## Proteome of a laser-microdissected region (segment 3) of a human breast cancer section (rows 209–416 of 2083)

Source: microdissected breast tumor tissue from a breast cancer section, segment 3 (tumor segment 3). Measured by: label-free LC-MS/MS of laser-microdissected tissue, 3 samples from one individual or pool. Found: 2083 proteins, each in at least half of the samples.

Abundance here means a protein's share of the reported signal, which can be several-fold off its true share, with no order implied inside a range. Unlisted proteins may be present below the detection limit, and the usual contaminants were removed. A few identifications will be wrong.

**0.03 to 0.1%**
gene,name
ACO2,"Aconitate hydratase, mitochondrial"
AHCY,Adenosylhomocysteinase
AHSG,Alpha-2-HS-glycoprotein
AKR1A1,Aldo-keto reductase family 1 member A1
ALDH9A1,4-trimethylaminobutyraldehyde dehydrogenase
ALDOC,Fructose-bisphosphate aldolase C
ANXA4,Annexin A4
APOA4,Apolipoprotein A-IV
APOO,MICOS complex subunit MIC26
ARMT1,Damage-control phosphatase ARMT1
ARPC1B,Actin-related protein 2/3 complex subunit 1B
ARPC4,Actin-related protein 2/3 complex subunit 4
ATIC,Bifunctional purine biosynthesis protein ATIC
ATP1A1,Sodium/potassium-transporting ATPase subunit alpha-1
AZGP1,Zinc-alpha-2-glycoprotein
BLVRA,Biliverdin reductase A
BLVRB,Flavin reductase (NADPH)
C4BPA,C4b-binding protein alpha chain
CALD1,Caldesmon
CALM3/CALM2/CALM1,Calmodulin-3
CAND1,Cullin-associated NEDD8-dissociated protein 1
CAPN1,Calpain-1 catalytic subunit
CAPN2,Calpain-2 catalytic subunit
CAPNS1,Calpain small subunit 1
CAPZA1,F-actin-capping protein subunit alpha-1
CAPZB,F-actin-capping protein subunit beta
CAT,Catalase
CCT4,T-complex protein 1 subunit delta
CCT5,T-complex protein 1 subunit epsilon
CCT6A,T-complex protein 1 subunit zeta
CCT7,T-complex protein 1 subunit eta
CKAP4,Cytoskeleton-associated protein 4
CMA1,Chymase
COL5A2,Collagen alpha-2(V) chain
COMP,Cartilage oligomeric matrix protein
COPA,Coatomer subunit alpha
COPB1,Coatomer subunit beta
COPG1,Coatomer subunit gamma-1
CP,Ceruloplasmin
CPA3,Mast cell carboxypeptidase A
CRABP2,Cellular retinoic acid-binding protein 2
CRIP1,Cysteine-rich protein 1
CRISPLD1,Cysteine-rich secretory protein LCCL domain-containing 1
CS,"Citrate synthase, mitochondrial"
CSTB,Cystatin-B
CTSB,Cathepsin B
CYB5A,Cytochrome b5
CYB5R3,NADH-cytochrome b5 reductase 3
DDX17,Probable ATP-dependent RNA helicase DDX17
DDX39B,Spliceosome RNA helicase DDX39B
DGAT1,Diacylglycerol O-acyltransferase 1
DHX9,ATP-dependent RNA helicase A
DNPEP,Aspartyl aminopeptidase
DPYSL2,Dihydropyrimidinase-related protein 2
DSTN,Destrin
EEF1D,Elongation factor 1-delta
EEF1G,Elongation factor 1-gamma
EFEMP1,EGF-containing fibulin-like extracellular matrix protein 1
EFHD2,EF-hand domain-containing protein D2
EIF5A/EIF5AL1/EIF5A2,Eukaryotic translation initiation factor 5A-1
EMILIN1,EMILIN-1
EML4,Echinoderm microtubule-associated protein-like 4
EPPK1,Epiplakin
EPRS1,Bifunctional glutamate/proline--tRNA ligase
EZR,Ezrin
FBLN1,Fibulin-1
FBLN2,Fibulin-2
FBP1,"Fructose-1,6-bisphosphatase 1"
FKBP4,Peptidyl-prolyl cis-trans isomerase FKBP4
FMOD,Fibromodulin
FRY,Protein furry homolog
FSCN1,Fascin
FTL,Ferritin light chain
GBP1,Guanylate-binding protein 1
GDI1,Rab GDP dissociation inhibitor alpha
GLUD1/GLUD2,"Glutamate dehydrogenase 1, mitochondrial"
GOT2,"Aspartate aminotransferase, mitochondrial"
GSTO1,Glutathione S-transferase omega-1
H2AZ2/H2AZ1,Histone H2A.V
HBD,Hemoglobin subunit delta
HDLBP,Vigilin
HINT1,Adenosine 5'-monophosphoramidase HINT1
HK1,Hexokinase-1
HLA-B,"HLA class I histocompatibility antigen, B alpha chain"
HMGB1/HMGB1P1,High mobility group protein B1
HNRNPA1/HNRNPA1L2,Heterogeneous nuclear ribonucleoprotein A1
HNRNPD,Heterogeneous nuclear ribonucleoprotein D0
HNRNPL,Heterogeneous nuclear ribonucleoprotein L
HNRNPR,Heterogeneous nuclear ribonucleoprotein R
HNRNPUL2,Heterogeneous nuclear ribonucleoprotein U-like protein 2
HSPA4,Heat shock 70 kDa protein 4
HSPE1,"10 kDa heat shock protein, mitochondrial"
HSPG2,Basement membrane-specific heparan sulfate proteoglycan core protein
IDH1,Isocitrate dehydrogenase [NADP] cytoplasmic
IFIT3,Interferon-induced protein with tetratricopeptide repeats 3
IFITM3,Interferon-induced transmembrane protein 3
ILF3,Interleukin enhancer-binding factor 3
JUP,Junction plakoglobin
KNG1,Kininogen-1
KPNB1,Importin subunit beta-1
KTN1,Kinectin
LDHB,L-lactate dehydrogenase B chain
LGALS3BP,Galectin-3-binding protein
LMNB2,Lamin-B2
LSP1,Lymphocyte-specific protein 1
MAP4,Microtubule-associated protein 4
MATR3,Matrin-3
MCCC2,"Methylcrotonoyl-CoA carboxylase beta chain, mitochondrial"
MIF,Macrophage migration inhibitory factor
MYL12A/MYL12B,Myosin regulatory light chain 12A
MYO6,Unconventional myosin-VI
NAGK,N-acetyl-D-glucosamine kinase
NAPA,Alpha-soluble NSF attachment protein
NIBAN2,Protein Niban 2
NNT,"NAD(P) transhydrogenase, mitochondrial"
NONO,Non-POU domain-containing octamer-binding protein
NPM1,Nucleophosmin
NUMA1,Nuclear mitotic apparatus protein 1
OAS2,2'-5'-oligoadenylate synthase 2
OAS3,2'-5'-oligoadenylate synthase 3
OCIAD1,OCIA domain-containing protein 1
PA2G4,Proliferation-associated protein 2G4
PABPC1,Polyadenylate-binding protein 1
PALLD,Palladin
PARK7,Parkinson disease protein 7
PARP1,Poly [ADP-ribose] polymerase 1
PARP10,Protein mono-ADP-ribosyltransferase PARP10
PDCD6IP,Programmed cell death 6-interacting protein
PDIA4,Protein disulfide-isomerase A4
PDIA6,Protein disulfide-isomerase A6
PEBP1,Phosphatidylethanolamine-binding protein 1
PFKL,"ATP-dependent 6-phosphofructokinase, liver type"
PHB1,Prohibitin 1
PHB2,Prohibitin-2
PLS3,Plastin-3
PML,Protein PML
PODN,Podocan
PPP2R1A,Serine/threonine-protein phosphatase 2A 65 kDa regulatory subunit A alpha isoform
PRDX5,"Peroxiredoxin-5, mitochondrial"
PRKCSH,Glucosidase 2 subunit beta
PRKDC,DNA-dependent protein kinase catalytic subunit
PSAP,Prosaposin
PSMA1,Proteasome subunit alpha type-1
PSMA5,Proteasome subunit alpha type-5
PSMA6,Proteasome subunit alpha type-6
PSMA7,Proteasome subunit alpha type-7
PSMB1,Proteasome subunit beta type-1
PSME2,Proteasome activator complex subunit 2
PTBP1,Polypyrimidine tract-binding protein 1
PTMA,Prothymosin alpha
PYGB,"Glycogen phosphorylase, brain form"
RAB1A,Ras-related protein Rab-1A
RAB7A,Ras-related protein Rab-7a
RARS1,"Arginine--tRNA ligase, cytoplasmic"
RIGI,Antiviral innate immune response receptor RIG-I
RNF213,E3 ubiquitin-protein ligase RNF213
RNPEP,Aminopeptidase B
RPL4,Large ribosomal subunit protein uL4
RPL5,Large ribosomal subunit protein uL18
RPL6,Large ribosomal subunit protein eL6
RPL7A,Large ribosomal subunit protein eL8
RPLP0/RPLP0P6,Large ribosomal subunit protein uL10
RPLP2,Large ribosomal subunit protein P2
RPN1,Dolichyl-diphosphooligosaccharide--protein glycosyltransferase subunit 1
RPS18,Small ribosomal subunit protein uS13
RPS3,Small ribosomal subunit protein uS3
RPS3A,Small ribosomal subunit protein eS1
RPS4X,"Small ribosomal subunit protein eS4, X isoform"
RPS8,Small ribosomal subunit protein eS8
RPSA,Small ribosomal subunit protein uS2
RRBP1,Ribosome-binding protein 1
S100A10,Protein S100-A10
S100A4,Protein S100-A4
S100A6,Protein S100-A6
S100A8,Protein S100-A8
SELENBP1,Methanethiol oxidase
SEPTIN2,Septin-2
SEPTIN7,Septin-7
SERPINB1,Leukocyte elastase inhibitor
SET/SETSIP,Protein SET
SFPQ,"Splicing factor, proline- and glutamine-rich"
SH3BGRL,Adapter SH3BGRL
SLC25A5,ADP/ATP translocase 2
SND1,Staphylococcal nuclease domain-containing protein 1
SOD2,"Superoxide dismutase [Mn], mitochondrial"
SORD,Sorbitol dehydrogenase
SPTAN1,"Spectrin alpha chain, non-erythrocytic 1"
SQOR,"Sulfide:quinone oxidoreductase, mitochondrial"
STIP1,Stress-induced-phosphoprotein 1
SUMO1/SUMO1P1,Small ubiquitin-related modifier 1
TCP1,T-complex protein 1 subunit alpha
TMED9,Transmembrane emp24 domain-containing protein 9
TPM1,Tropomyosin alpha-1 chain
TPM2,Tropomyosin beta chain
TPP1,Tripeptidyl-peptidase 1
TRIM28,Transcription intermediary factor 1-beta
TTR,Transthyretin
TUFM,"Elongation factor Tu, mitochondrial"
TXN,Thioredoxin
TXNDC5,Thioredoxin domain-containing protein 5
UGDH,UDP-glucose 6-dehydrogenase
VAT1,Synaptic vesicle membrane protein VAT-1 homolog
VDAC2,Non-selective voltage-gated ion channel VDAC2
WARS1,"Tryptophan--tRNA ligase, cytoplasmic"
XRCC5,X-ray repair cross-complementing protein 5
XRCC6,X-ray repair cross-complementing protein 6
YWHAQ,14-3-3 protein theta

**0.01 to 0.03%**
gene,name
GRHPR,Glyoxylate reductase/hydroxypyruvate reductase